Title: PP_0887 histidine kinase in Pseudomonas putida

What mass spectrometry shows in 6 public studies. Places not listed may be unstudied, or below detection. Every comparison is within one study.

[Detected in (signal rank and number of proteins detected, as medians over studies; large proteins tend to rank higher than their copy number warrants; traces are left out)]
- cultured cells; no. 1700 of 3700 (1 study)

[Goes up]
- engineered Pseudomonas putida KT2440 strain grown in M9 minimal medium; L-malate added to D-alanine vs D-alanine alone: 4.5x (n=3)
- cells of engineered Pseudomonas putida KT2440 strains; high sugar mixture vs glucose minimal medium, evolved strain LSM1: 3.6x (n=4)
- Pseudomonas putida KT2440 engineered strain 2595; 48 h vs 8 h in deepwell plates: 3.8x (n=3)
- Pseudomonas putida KT2440 CRISPRi strains engineered for isoprenol production; CRISPRi PP_0368+PP_0812+PP_0814 vs control strain: 2.4x (n=3)
- Pseudomonas putida KT2440 CRISPRi strains engineered for isoprenol production; CRISPRi PP_0368+PP_0812+PP_0815+PP_2136 vs control strain: 2x (n=3)
- Pseudomonas putida KT2440 CRISPRi strains engineered for isoprenol production; CRISPRi PP_0812+PP_0813+PP_0814 vs control strain: 2.8x (n=3)

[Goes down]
- engineered Pseudomonas putida KT2440 strain grown in M9 minimal medium; p-coumarate added to D-alanine and L-malate vs D-alanine and L-malate alone: 2.9x (n=3)
- Pseudomonas putida KT2440 strain HGL0496 cultured in M9 glucose medium; isoprenol vs no isoprenol: 3.6x (n=3)
- Pseudomonas putida KT2440 strain HGL0638 cultured in M9 glucose medium; isoprenol vs no isoprenol: 3.2x (n=3)
- Pseudomonas putida KT2440 strain HGL0640 cultured in M9 glucose medium; isoprenol vs no isoprenol: 6.5x (n=3)